Metabolites in wild-type Saccharomyces cerevisiae grown on glycerol–ethanol at 30 °C

Wild-type budding yeast were grown to logarithmic phase at 30 °C in YPGE, a rich medium with glycerol and ethanol as carbon sources, which forces cells to rely on mitochondrial respiration. Cells were quenched in cold methanol–water and their small polar and lipid-soluble metabolites were profiled by gas chromatography–time-of-flight mass spectrometry. These cells are the reference condition for a study of how mitophagy contributes to heat stress tolerance.

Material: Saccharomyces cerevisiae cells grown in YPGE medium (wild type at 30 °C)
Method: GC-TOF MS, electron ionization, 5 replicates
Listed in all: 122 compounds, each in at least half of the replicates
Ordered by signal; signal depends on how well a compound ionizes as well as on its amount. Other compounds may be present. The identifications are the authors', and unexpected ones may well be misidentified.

Lysine
Glycerol
Glutamic acid
Alanine
Trehalose
Proline
Leucine
Valine
Ornithine
Isoleucine
Pyroglutamic acid
Stearic acid
Serine
Tyrosine
Glycine
Histidine
Phenylalanine
Threonine
Pyrophosphate
Glutamine
Citric acid
Aspartic acid
Methionine sulfoxide
Glycerol 3-phosphate
Palmitic acid
Succinic acid
Allothreonine
Phosphate
Asparagine
AMP
Pelargonic acid
Saccharopine
Citrulline
N-Methylalanine
Urea
Tryptophan
myo-Inositol
Fumaric acid
Malic acid
Hydroxylamine
Adenine
Methionine
Lauric acid
Orotic acid
4-Aminobutyric acid
trans-4-Hydroxyproline
2-Methylglyceric acid
Aminomalonic acid
Adenosine
Spermidine
UMP
Pipecolic acid
Uracil
Arachidic acid
Glucose
Putrescine
Nicotinic acid
Ala-Ala
Palmitoleic acid
Mannosylglycerate
Tyrosol
3-Phosphoglyceric acid
Ethanolamine phosphate
Glyceric acid
Gly-Pro
2-Pyrrolidinone
Pentadecanoic acid
Glucose 1-phosphate
Galactose
Parabanic acid
Heptadecanoic acid
Pseudouridine
Cysteinylglycine
Lactic acid
2,5-Dihydroxypyrazine
Isothreonic acid
Nicotinamide
Isocitric acid
UDP-N-acetylglucosamine
Cysteine
Glycolic acid
Myristic acid
Guanine
Glycerol 3-galactoside
Hydroxycarbamic acid
Sulfuric acid
Xanthine
N6,N6,N6-Trimethyllysine
Phosphoenolpyruvic acid
6-Phosphogluconic acid
Homoserine
Sorbitol
5'-Methylthioadenosine
Glycyl-Tyrosine
Glycerol 2-phosphate
Oleic acid
Guanosine
Glucose 6-phosphate
CMP
2,3-Butanediol
Ribitol
Aconitic acid
Fructose 6-phosphate
Hexose 6-phosphate
Inositol 4-phosphate
Ergosterol
N-Carbamoylglutamic acid
1,3-Propanediol
Thymine
Inosine
Ribonic acid
Trehalose 6-phosphate
Uridine
Oxalic acid
3-Hydroxy-3-methylglutaric acid
2-Hydroxyglutaric acid
Gluconic acid
Pyruvic acid
3-Aminoisobutyric acid
2-Oxoglutaric acid
Sucrose
Fructose

Free amino acids dominate the list, led by lysine, glutamate and alanine, alongside glycerol from the medium and the stress sugar trehalose. Ornithine, citrulline and saccharopine reflect the arginine and lysine biosynthetic routes active in yeast. Stearic and palmitic acid are common background signals in gas chromatography and may not reflect cellular levels alone.